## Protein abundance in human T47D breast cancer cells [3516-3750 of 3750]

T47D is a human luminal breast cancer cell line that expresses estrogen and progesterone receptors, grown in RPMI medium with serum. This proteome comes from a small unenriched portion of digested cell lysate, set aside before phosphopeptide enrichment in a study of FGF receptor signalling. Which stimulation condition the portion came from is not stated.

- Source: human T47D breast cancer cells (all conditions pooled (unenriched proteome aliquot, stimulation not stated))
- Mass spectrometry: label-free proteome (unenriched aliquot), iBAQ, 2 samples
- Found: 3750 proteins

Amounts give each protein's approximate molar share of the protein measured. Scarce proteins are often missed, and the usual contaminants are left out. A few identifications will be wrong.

Semaphorin-3C (SEMA3C) [Q99985]: 1.7 ppm; Transformer-2 protein homolog beta (TRA2B) [P62995]: 1.7 ppm; Bromodomain-containing protein 9 (BRD9) [Q9H8M2]: 1.7 ppm; TATA-binding protein-associated factor 172 (BTAF1) [O14981]: 1.6 ppm; Stanniocalcin-2 (STC2) [O76061]: 1.6 ppm; Serine--tRNA ligase, mitochondrial (SARS2) [Q9NP81]: 1.6 ppm; Mechanosensitive cation channel TMEM63A (TMEM63A) [O94886]: 1.6 ppm; Growth hormone-inducible transmembrane protein (GHITM) [Q9H3K2]: 1.6 ppm; Chitobiosyldiphosphodolichol beta-mannosyltransferase (ALG1) [Q9BT22]: 1.6 ppm; Lon protease homolog 2, peroxisomal (LONP2) [Q86WA8]: 1.6 ppm; Homeobox protein cut-like 1 (CUX1) [P39880]: 1.6 ppm; Proline-, glutamic acid- and leucine-rich protein 1 (PELP1) [Q8IZL8]: 1.6 ppm; Probable helicase senataxin (SETX) [Q7Z333]: 1.6 ppm; Kinesin-like protein KIF16B (KIF16B) [Q96L93]: 1.6 ppm; ATP-binding cassette sub-family A member 2 (ABCA2) [Q9BZC7]: 1.6 ppm; WD repeat-containing protein 3 (WDR3) [Q9UNX4]: 1.6 ppm; DNA-3-methyladenine glycosylase (MPG) [P29372]: 1.6 ppm; Cytochrome P450 20A1 (CYP20A1) [Q6UW02]: 1.6 ppm.
Brefeldin A-inhibited guanine nucleotide-exchange protein 3 (ARFGEF3) [Q5TH69]: 1.6 ppm; Protein mono-ADP-ribosyltransferase PARP14 (PARP14) [Q460N5]: 1.6 ppm; Electrogenic aspartate/glutamate antiporter SLC25A12, mitochondrial (SLC25A12) [O75746]: 1.6 ppm; Kinetochore protein NDC80 homolog (NDC80) [O14777]: 1.6 ppm; E3 ubiquitin-protein ligase XIAP (XIAP) [P98170]: 1.6 ppm; Nuclear pore complex protein Nup205 (NUP205) [Q92621]: 1.5 ppm; INO80 complex subunit B (INO80B) [Q9C086]: 1.5 ppm; ADP-ribosylation factor-binding protein GGA2 (GGA2) [Q9UJY4]: 1.5 ppm; Fanconi anemia group I protein (FANCI) [Q9NVI1]: 1.5 ppm; Protein PRRC2A (PRRC2A) [P48634]: 1.5 ppm; Plakophilin-2 (PKP2) [Q99959]: 1.5 ppm; Thyroid receptor-interacting protein 6 (TRIP6) [Q15654]: 1.5 ppm; Oxysterol-binding protein-related protein 2 (OSBPL2) [Q9H1P3]: 1.5 ppm; MAP7 domain-containing protein 3 (MAP7D3) [Q8IWC1]: 1.5 ppm; HEAT repeat-containing protein 1 (HEATR1) [Q9H583]: 1.5 ppm; RAB11-binding protein RELCH (RELCH) [Q9P260]: 1.5 ppm; E3 ubiquitin-protein ligase DTX3L (DTX3L) [Q8TDB6]: 1.4 ppm; Telomere-associated protein RIF1 (RIF1) [Q5UIP0]: 1.4 ppm.
Biorientation of chromosomes in cell division protein 1-like 1 (BOD1L1) [Q8NFC6]: 1.4 ppm; E3 ubiquitin-protein ligase HECTD1 (HECTD1) [Q9ULT8]: 1.4 ppm; Polynucleotide 5'-hydroxyl-kinase NOL9 (NOL9) [Q5SY16]: 1.4 ppm; Leucine zipper protein 1 (LUZP1) [Q86V48]: 1.4 ppm; Serine/threonine-protein kinase mTOR (MTOR) [P42345]: 1.4 ppm; Sperm-associated antigen 5 (SPAG5) [Q96R06]: 1.4 ppm; Separin (ESPL1) [Q14674]: 1.4 ppm; Phosphatidylserine synthase 1 (PTDSS1) [P48651]: 1.4 ppm; Ubiquitin carboxyl-terminal hydrolase 13 (USP13) [Q92995]: 1.4 ppm; ATP-dependent RNA helicase DHX30 (DHX30) [Q7L2E3]: 1.4 ppm; Rho guanine nucleotide exchange factor 17 (ARHGEF17) [Q96PE2]: 1.4 ppm; DnaJ homolog subfamily B member 12 (DNAJB12) [Q9NXW2]: 1.4 ppm; Protein HGH1 homolog (HGH1) [Q9BTY7]: 1.4 ppm; Serine protease FAM111B (FAM111B) [Q6SJ93]: 1.4 ppm; Proline-rich protein PRCC (PRCC) [Q92733]: 1.4 ppm; Myeloid differentiation primary response protein MyD88 (MYD88) [Q99836]: 1.4 ppm; Disheveled-associated activator of morphogenesis 1 (DAAM1) [Q9Y4D1]: 1.4 ppm; Zinc fingers and homeoboxes protein 3 (ZHX3) [Q9H4I2]: 1.4 ppm.
Pumilio homolog 2 (PUM2) [Q8TB72]: 1.4 ppm; Transcription elongation factor SPT6 (SUPT6H) [Q7KZ85]: 1.3 ppm; Monocarboxylate transporter 4 (SLC16A3) [O15427]: 1.3 ppm; Microtubule-associated protein RP/EB family member 3 (MAPRE3) [Q9UPY8]: 1.3 ppm; Tripartite motif-containing protein 26 (TRIM26) [Q12899]: 1.3 ppm; Lipid droplet-associated hydrolase (LDAH) [Q9H6V9]: 1.3 ppm; DDRGK domain-containing protein 1 (DDRGK1) [Q96HY6]: 1.3 ppm; Caspase-2 (CASP2) [P42575]: 1.3 ppm; Ribonuclease P protein subunit p40 (RPP40) [O75818]: 1.3 ppm; Cilia- and flagella-associated protein 298 (CFAP298) [P57076]: 1.3 ppm; Intermembrane lipid transfer protein VPS13A (VPS13A) [Q96RL7]: 1.3 ppm; Proteasome activator complex subunit 4 (PSME4) [Q14997]: 1.3 ppm; Embryonal Fyn-associated substrate (EFS) [O43281]: 1.3 ppm; Nuclear receptor coactivator 2 (NCOA2) [Q15596]: 1.3 ppm; Lysine-specific demethylase 5C (KDM5C/KDM5D) [P41229]: 1.3 ppm; Interleukin-1 receptor accessory protein (IL1RAP) [Q9NPH3]: 1.3 ppm; A-kinase anchor protein 17A (AKAP17A) [Q02040]: 1.3 ppm; Mitogen-activated protein kinase kinase kinase 20 (MAP3K20) [Q9NYL2]: 1.3 ppm.
Protein misato homolog 1 (MSTO1) [Q9BUK6]: 1.3 ppm; Catenin alpha-2 (CTNNA2) [P26232]: 1.3 ppm; Solute carrier family 12 member 4 (SLC12A4) [Q9UP95]: 1.2 ppm; Mitotic checkpoint serine/threonine-protein kinase BUB1 beta (BUB1B) [O60566]: 1.2 ppm; Trafficking protein particle complex subunit 11 (TRAPPC11) [Q7Z392]: 1.2 ppm; TBC1 domain family member 2A (TBC1D2) [Q9BYX2]: 1.2 ppm; Rab proteins geranylgeranyltransferase component A 2 (CHML) [P26374]: 1.2 ppm; Acyl-coenzyme A diphosphatase NUDT19 (NUDT19) [A8MXV4]: 1.2 ppm; GTP-binding protein 1 (GTPBP1) [O00178]: 1.2 ppm; Caspase-7 (CASP7) [P55210]: 1.2 ppm; MAP kinase-activating death domain protein (MADD) [Q8WXG6]: 1.2 ppm; WASH complex subunit 4 (WASHC4) [Q2M389]: 1.2 ppm; Uracil-DNA glycosylase (UNG) [P13051]: 1.2 ppm; Serine/threonine-protein kinase TAO2 (TAOK2) [Q9UL54]: 1.1 ppm; Monocarboxylate transporter 1 (SLC16A1) [P53985]: 1.1 ppm; Microtubule-associated protein RP/EB family member 2 (MAPRE2) [Q15555]: 1.1 ppm; Dynein axonemal heavy chain 9 (DNAH9) [Q9NYC9]: 1.1 ppm; Phosphorylase b kinase regulatory subunit alpha, liver isoform (PHKA2) [P46019]: 1.1 ppm.
Zinc finger protein 185 (ZNF185) [O15231]: 1.1 ppm; Rho guanine nucleotide exchange factor 5 (ARHGEF5) [Q12774]: 1.1 ppm; Aladin (AAAS) [Q9NRG9]: 1.1 ppm; Notchless protein homolog 1 (NLE1) [Q9NVX2]: 1.1 ppm; F-actin-uncapping protein LRRC16A (CARMIL1) [Q5VZK9]: 1.1 ppm; E3 ubiquitin-protein ligase TRIM21 (TRIM21) [P19474]: 1.1 ppm; Myc box-dependent-interacting protein 1 (BIN1) [O00499]: 1.1 ppm; Epsin-3 (EPN3) [Q9H201]: 1.1 ppm; DNA topoisomerase 2-alpha (TOP2A) [P11388]: 1 ppm; Proliferation marker protein Ki-67 (MKI67) [P46013]: 1 ppm; Angiomotin-like protein 2 (AMOTL2) [Q9Y2J4]: 1 ppm; Leucine-rich repeat-containing protein 1 (LRRC1) [Q9BTT6]: 1 ppm; Antigen peptide transporter 1 (TAP1) [Q03518]: 1 ppm; Serine-protein kinase ATM (ATM) [Q13315]: 1 ppm; Lysophospholipid acyltransferase 5 (LPCAT3) [Q6P1A2]: 1 ppm; WASH complex subunit 5 (WASHC5) [Q12768]: 1 ppm; Golgi-associated PDZ and coiled-coil motif-containing protein (GOPC) [Q9HD26]: 1 ppm; TRIO and F-actin-binding protein (TRIOBP) [Q9H2D6]: 1 ppm.
Prominin-2 (PROM2) [Q8N271]: 1 ppm; Dual specificity mitogen-activated protein kinase kinase 3 (MAP2K3) [P46734]: 1 ppm; LIM domain-containing protein 1 (LIMD1) [Q9UGP4]: 1 ppm; E3 ubiquitin-protein ligase RNF213 (RNF213) [Q63HN8]: 0.98 ppm; Metalloendopeptidase OMA1, mitochondrial (OMA1) [Q96E52]: 0.97 ppm; Protein DOP1B (DOP1B) [Q9Y3R5]: 0.97 ppm; Insulin receptor substrate 1 (IRS1) [P35568]: 0.97 ppm; Mini-chromosome maintenance complex-binding protein (MCMBP) [Q9BTE3]: 0.96 ppm; Nuclear receptor corepressor 2 (NCOR2) [Q9Y618]: 0.96 ppm; Zinc finger transcription factor Trps1 (TRPS1) [Q9UHF7]: 0.94 ppm; HEAT repeat-containing protein 3 (HEATR3) [Q7Z4Q2]: 0.93 ppm; LIM domain only protein 7 (LMO7) [Q8WWI1]: 0.93 ppm; SWI/SNF-related matrix-associated actin-dependent regulator of chromatin subfamily A containing DEAD/H box 1 (SMARCAD1) [Q9H4L7]: 0.93 ppm; Talin-2 (TLN2) [Q9Y4G6]: 0.9 ppm; Myosin phosphatase Rho-interacting protein (MPRIP) [Q6WCQ1]: 0.9 ppm; Phosphorylase b kinase regulatory subunit alpha, skeletal muscle isoform (PHKA1) [P46020]: 0.9 ppm; Mechanosensitive cation channel TMEM63B (TMEM63B) [Q5T3F8]: 0.9 ppm; Serine/threonine-protein phosphatase 4 regulatory subunit 1 (PPP4R1) [Q8TF05]: 0.88 ppm.
Plexin-A1 (PLXNA1) [Q9UIW2]: 0.87 ppm; Protein AHNAK2 (AHNAK2) [Q8IVF2]: 0.86 ppm; Testin (TES) [Q9UGI8]: 0.86 ppm; Uncharacterized protein CXorf38 (CXorf38) [Q8TB03]: 0.86 ppm; Tumor necrosis factor alpha-induced protein 2 (TNFAIP2) [Q03169]: 0.85 ppm; Ubiquitin carboxyl-terminal hydrolase 24 (USP24) [Q9UPU5]: 0.84 ppm; Serine/threonine-protein kinase MRCK alpha (CDC42BPA) [Q5VT25]: 0.83 ppm; Protein Hook homolog 2 (HOOK2) [Q96ED9]: 0.83 ppm; Ran-binding protein 6 (RANBP6) [O60518]: 0.82 ppm; Lysine-specific demethylase 6A (KDM6A) [O15550]: 0.82 ppm; RecQ-mediated genome instability protein 2 (RMI2) [Q96E14]: 0.81 ppm; Peroxisomal acyl-coenzyme A oxidase 3 (ACOX3) [O15254]: 0.81 ppm; Rho guanine nucleotide exchange factor 10 (ARHGEF10) [O15013]: 0.8 ppm; Zinc finger protein 217 (ZNF217) [O75362]: 0.77 ppm; Afadin (AFDN) [P55196]: 0.76 ppm; 4'-phosphopantetheine phosphatase (PANK4) [Q9NVE7]: 0.76 ppm; TRAF-type zinc finger domain-containing protein 1 (TRAFD1) [O14545]: 0.76 ppm; NFX1-type zinc finger-containing protein 1 (ZNFX1) [Q9P2E3]: 0.75 ppm.
Trafficking protein particle complex subunit 9 (TRAPPC9) [Q96Q05]: 0.74 ppm; CLIP-associating protein 1 (CLASP1) [Q7Z460]: 0.73 ppm; A-kinase anchor protein 9 (AKAP9) [Q99996]: 0.72 ppm; Protein bicaudal D homolog 2 (BICD2) [Q8TD16]: 0.7 ppm; Lysine-specific demethylase PHF2 (PHF2) [O75151]: 0.7 ppm; Cohesin subunit SA-2 (STAG2) [Q8N3U4]: 0.7 ppm; Probable ATP-dependent RNA helicase DDX60 (DDX60) [Q8IY21]: 0.7 ppm; Neurobeachin-like protein 2 (NBEAL2) [Q6ZNJ1]: 0.68 ppm; RNA helicase aquarius (AQR) [O60306]: 0.68 ppm; A-kinase anchor protein 8-like (AKAP8L) [Q9ULX6]: 0.68 ppm; Fatty-acid amide hydrolase 1 (FAAH) [O00519]: 0.67 ppm; Nucleolar RNA helicase 2 (DDX21) [Q9NR30]: 0.66 ppm; Thyroid hormone receptor-associated protein 3 (THRAP3) [Q9Y2W1]: 0.65 ppm; Lysine-specific demethylase 2A (KDM2A) [Q9Y2K7]: 0.65 ppm; Proto-oncogene tyrosine-protein kinase Src (SRC) [P12931]: 0.65 ppm; Dedicator of cytokinesis protein 1 (DOCK1) [Q14185]: 0.63 ppm; Dynamin-1 (DNM1) [Q05193]: 0.63 ppm; Histone deacetylase 7 (HDAC7) [Q8WUI4]: 0.63 ppm.
Zinc finger ZZ-type and EF-hand domain-containing protein 1 (ZZEF1) [O43149]: 0.63 ppm; Ribosomal L1 domain-containing protein 1 (RSL1D1) [O76021]: 0.62 ppm; DENN domain-containing protein 4C (DENND4C) [Q5VZ89]: 0.61 ppm; Golgi reassembly-stacking protein 2 (GORASP2) [Q9H8Y8]: 0.61 ppm; Microtubule-actin cross-linking factor 1, isoforms 1/2/3/4/5 (MACF1) [Q9UPN3]: 0.61 ppm; Activating signal cointegrator 1 complex subunit 3 (ASCC3) [Q8N3C0]: 0.6 ppm; BLOC-2 complex member HPS5 (HPS5) [Q9UPZ3]: 0.59 ppm; Myomegalin (PDE4DIP) [Q5VU43]: 0.59 ppm; Ankyrin repeat and SAM domain-containing protein 1A (ANKS1A) [Q92625]: 0.58 ppm; Exportin-4 (XPO4) [Q9C0E2]: 0.58 ppm; 1-phosphatidylinositol 4,5-bisphosphate phosphodiesterase eta-1 (PLCH1) [Q4KWH8]: 0.57 ppm; Partitioning defective 3 homolog (PARD3) [Q8TEW0]: 0.56 ppm; Calmodulin-regulated spectrin-associated protein 3 (CAMSAP3) [Q9P1Y5]: 0.56 ppm; RUN and FYVE domain-containing protein 2 (RUFY2) [Q8WXA3]: 0.55 ppm; Bifunctional heparan sulfate N-deacetylase/N-sulfotransferase 1 (NDST1) [P52848]: 0.54 ppm; Chromodomain-helicase-DNA-binding protein 8 (CHD8) [Q9HCK8]: 0.54 ppm; Zinc finger protein 687 (ZNF687) [Q8N1G0]: 0.54 ppm; Zinc finger CCCH domain-containing protein 11A (ZC3H11A) [O75152]: 0.54 ppm.
Kinesin light chain 4 (KLC4) [Q9NSK0]: 0.54 ppm; Metal transporter CNNM3 (CNNM3) [Q8NE01]: 0.54 ppm; Estradiol 17-beta-dehydrogenase 11 (HSD17B11) [Q8NBQ5]: 0.53 ppm; eIF-2-alpha kinase GCN2 (EIF2AK4) [Q9P2K8]: 0.53 ppm; Dynein light chain 1, cytoplasmic (DYNLL1) [P63167]: 0.52 ppm; Tuberin (TSC2) [P49815]: 0.52 ppm; YLP motif-containing protein 1 (YLPM1) [P49750]: 0.52 ppm; ARF GTPase-activating protein GIT1 (GIT1) [Q9Y2X7]: 0.5 ppm; DDB1- and CUL4-associated factor 5 (DCAF5) [Q96JK2]: 0.49 ppm; GON-4-like protein (GON4L) [Q3T8J9]: 0.47 ppm; CD109 antigen (CD109) [Q6YHK3]: 0.47 ppm; Neuronal cell adhesion molecule (NRCAM) [Q92823]: 0.46 ppm; Chromodomain-helicase-DNA-binding protein 3 (CHD3) [Q12873]: 0.46 ppm; Serine/threonine-protein phosphatase 6 regulatory subunit 1 (PPP6R1) [Q9UPN7]: 0.43 ppm; Probable bifunctional dTTP/UTP pyrophosphatase/methyltransferase protein (ASMTL) [O95671]: 0.43 ppm; Piezo-type mechanosensitive ion channel component 1 (PIEZO1) [Q92508]: 0.43 ppm; Terminal uridylyltransferase 7 (TUT7) [Q5VYS8]: 0.42 ppm; Syndetin (VPS50) [Q96JG6]: 0.41 ppm.
Angiomotin (AMOT) [Q4VCS5]: 0.41 ppm; RNA N(6)-adenosine-methyltransferase METTL16 (METTL16) [Q86W50]: 0.41 ppm; Tetratricopeptide repeat protein 27 (TTC27) [Q6P3X3]: 0.4 ppm; Ubiquitin-protein ligase E3A (UBE3A) [Q05086]: 0.4 ppm; Testis-expressed protein 2 (TEX2) [Q8IWB9]: 0.39 ppm; Probable ATP-dependent RNA helicase DDX20 (DDX20) [Q9UHI6]: 0.39 ppm; Amyloid beta precursor protein binding family B member 2 (APBB2) [Q92870]: 0.39 ppm; Mucin-5AC (MUC5AC) [P98088]: 0.37 ppm; 2-hydroxyacyl-CoA lyase 1 (HACL1) [Q9UJ83]: 0.37 ppm; Sterile alpha motif domain-containing protein 9 (SAMD9) [Q5K651]: 0.37 ppm; Breakpoint cluster region protein (BCR) [P11274]: 0.37 ppm; Leukocyte receptor cluster member 8 (LENG8) [Q96PV6]: 0.37 ppm; Proline-rich protein 12 (PRR12) [Q9ULL5]: 0.37 ppm; Lysocardiolipin acyltransferase 1 (LCLAT1) [Q6UWP7]: 0.36 ppm; Diacylglycerol lipase-beta (DAGLB) [Q8NCG7]: 0.35 ppm; Centromere protein F (CENPF) [P49454]: 0.33 ppm; Maestro heat-like repeat-containing protein family member 1 (MROH1) [Q8NDA8]: 0.33 ppm; Dystonin (DST) [Q03001]: 0.32 ppm.
Protein PML (PML) [P29590]: 0.31 ppm; Receptor-type tyrosine-protein phosphatase kappa (PTPRK) [Q15262]: 0.29 ppm; A-kinase anchor protein 13 (AKAP13) [Q12802]: 0.27 ppm; Surfeit locus protein 6 (SURF6) [O75683]: 0.23 ppm; TBC1 domain family member 5 (TBC1D5) [Q92609]: 0.22 ppm; Midasin (MDN1) [Q9NU22]: 0.21 ppm; ATP-binding cassette sub-family C member 3 (ABCC3) [O15438]: 0.21 ppm; Histone-lysine N-methyltransferase 2A (KMT2A) [Q03164]: 0.19 ppm; Dystroglycan 1 (DAG1) [Q14118]: 0.19 ppm; Coiled-coil domain-containing protein 22 (CCDC22) [O60826]: 0.19 ppm; Cytospin-B (SPECC1) [Q5M775]: 0.19 ppm; E1A-binding protein p400 (EP400) [Q96L91]: 0.17 ppm; DmX-like protein 1 (DMXL1) [Q9Y485]: 0.15 ppm; tRNA (32-2'-O)-methyltransferase regulator THADA (THADA) [Q6YHU6]: 0.14 ppm; Apoptosis-stimulating of p53 protein 2 (TP53BP2) [Q13625]: 0.13 ppm; Phosphatidylinositol 4-phosphate 3-kinase C2 domain-containing subunit alpha (PIK3C2A) [O00443]: 0.13 ppm; Laminin subunit alpha-5 (LAMA5) [O15230]: 0.084 ppm; Titin (TTN) [Q8WZ42]: 0.064 ppm.
Cadherin EGF LAG seven-pass G-type receptor 2 (CELSR2) [Q9HCU4]: 0.042 ppm.